Glucose-6-phosphate isomerase (pgi) in Pseudomonas aeruginosa

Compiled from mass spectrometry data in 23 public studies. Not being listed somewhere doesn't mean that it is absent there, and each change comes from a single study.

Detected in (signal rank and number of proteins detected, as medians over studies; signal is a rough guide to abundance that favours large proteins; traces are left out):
  pellicle biofilm  no. 240 of 1800 (1 study)
  cultured cells (Pseudomonas aeruginosa with Pseudomonas phage WCHPA-P1)  no. 370 of 3400 (1 study)
  cultured cells  no. 540 of 2700 (18 studies, middle half 500 to 730)
  cultured cells (Pseudomonas aeruginosa with Pseudomonas phage phiKZ)  no. 720 of 3000 (2 studies, 670 to 770)
  intracellular in epithelial cells (Pseudomonas aeruginosa with Homo sapiens)  no. 1500 of 4200 (1 study)

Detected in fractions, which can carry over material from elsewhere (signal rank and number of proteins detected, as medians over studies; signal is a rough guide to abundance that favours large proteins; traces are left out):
  cultured cells, extracellular vesicles  no. 340 of 1500 (2 studies, 300 to 370)
  cultured cells, membranes  no. 820 of 3600 (1 study)